# Rep, Rab proteins geranylgeranyltransferase component A in Drosophila melanogaster

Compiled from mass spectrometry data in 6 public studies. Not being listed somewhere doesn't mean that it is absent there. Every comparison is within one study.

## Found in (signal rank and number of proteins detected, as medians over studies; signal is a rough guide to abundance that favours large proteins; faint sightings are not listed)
  S2R+ cells: rank 1200 of 4200 (1 study)
  preblastoderm embryo extract: rank 1200 of 2500 (1 study)
  head: rank 3600 of 5800 (2 studies, 3300 to 3900)
  prepupa: rank 4000 of 6900 (1 study)

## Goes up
  P. entomophila infection (16 h) vs uninfected [dissected guts of adult male Drosophila melanogaster]: 1.9× (n=5)